**Rattus norvegicus Bet1 – BET1 homolog**

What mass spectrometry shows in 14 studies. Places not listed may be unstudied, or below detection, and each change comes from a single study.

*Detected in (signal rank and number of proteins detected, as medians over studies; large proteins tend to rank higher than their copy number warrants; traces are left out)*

- INS-1E cells  no. 3100 of 10000 (1 study)
- liver  no. 1800 of 3000 (4 studies, 1000 to 3100)
- testis  no. 2000 of 2900 (1 study)
- cultured neuronal cells  no. 3000 of 6300 (1 study)
- cardiomyocytes  no. 2700 of 4000 (1 study)
- neurointermediate lobe of pituitary  no. 4600 of 7400 (2 studies, 4000 to 5100)

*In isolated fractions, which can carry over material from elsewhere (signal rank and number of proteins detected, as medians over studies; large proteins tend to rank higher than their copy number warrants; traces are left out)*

- liver, microsomes  no. 1200 of 5400 (1 study)
- INS-1E cells, membranes  no. 1800 of 9300 (1 study)

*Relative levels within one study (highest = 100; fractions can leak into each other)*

- fractions of INS-1E cells: membranes 100, whole 53, nucleus 29, cytoplasm 4

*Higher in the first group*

- angiotumoroid (tumor cells plus microvascular fragments) vs tumor cell spheroid, in angiotumoroids of primary rat breast tumor cells co-cultured with adipose-derived microvascular fragments in low-attachment culture vs spheroids of primary rat breast tumor cells grown in low-attachment culture: 1.9× (n=4)
- pregnancy (day 18 of gestation) vs non-pregnant, in liver of adult female Wistar rats: 1.5× (n=7)

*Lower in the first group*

- 3 days of differentiation vs undifferentiated myoblasts, in membrane-enriched fraction of rat L6 myoblast cell line differentiated into myotubes: 1.6× (n=3)
- 7-day myotubes vs undifferentiated myoblasts, in membrane-enriched fraction of rat L6 myoblast cell line differentiated into myotubes: 1.9× (n=3)

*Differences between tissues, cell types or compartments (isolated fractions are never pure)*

- cytoplasm vs total lysate, in Rattus norvegicus INS-1E cells: 22× lower (n=3)
- membrane fraction vs total lysate, in Rattus norvegicus INS-1E cells: 1.6× higher (n=3)
- nucleus vs total lysate, in Rattus norvegicus INS-1E cells: 1.9× lower (n=3)

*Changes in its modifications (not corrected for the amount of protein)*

- S50 phosphorylation (Q62896): myocardial hypertrophy and fibrosis model vs control, in rat cardiac cells in an in vitro model of myocardial hypertrophy and fibrosis: 3.6× lower (n=3)
- S50 phosphorylation (Q62896): thapsigargin vs untreated, in differentiated rat L6 myotubes: 4× higher (n=4)